**Enterococcus faecalis Peptide chain release factor 1 (prfA)**

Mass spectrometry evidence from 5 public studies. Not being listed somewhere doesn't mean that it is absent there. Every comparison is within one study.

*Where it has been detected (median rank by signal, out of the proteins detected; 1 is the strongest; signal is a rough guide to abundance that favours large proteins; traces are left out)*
* cultured cells [no. 290 of 1700 (3 studies, 120 to 680)]
* biofilm (Proteus mirabilis with Enterococcus faecalis) [no. 1700 of 5000 (1 study)]

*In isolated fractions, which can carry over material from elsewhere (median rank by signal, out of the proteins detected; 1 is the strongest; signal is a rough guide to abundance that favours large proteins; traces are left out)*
* cultured cells, soluble fraction [no. 280 of 1500 (1 study)]